# RHTO_05712 (Beta-1,3-mannanase) in Rhodotorula toruloides [M7WEE9]

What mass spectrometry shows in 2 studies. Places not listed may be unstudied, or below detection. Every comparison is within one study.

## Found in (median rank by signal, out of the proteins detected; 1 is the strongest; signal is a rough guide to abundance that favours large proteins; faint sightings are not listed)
- cultured cells: no. 1700 of 3100 (1 study)

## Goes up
- Rhodotorula toruloides CBS 14 cells grown in batch bioreactor cultures under nitrogen limitation | xylose vs glucose as sole carbon source | 1.7-fold (n=3)
- Rhodotorula toruloides cells grown on xylose in batch bioreactors | adapted strain with 20 mmol/L H2O2 (171 h) vs parental strain without H2O2 (168 h), both in late stationary phase | 1.8-fold (n=3)

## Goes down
- Rhodotorula toruloides cells grown on xylose in batch bioreactors | 168 h late stationary phase vs 48 h exponential phase | 2.2-fold (n=3)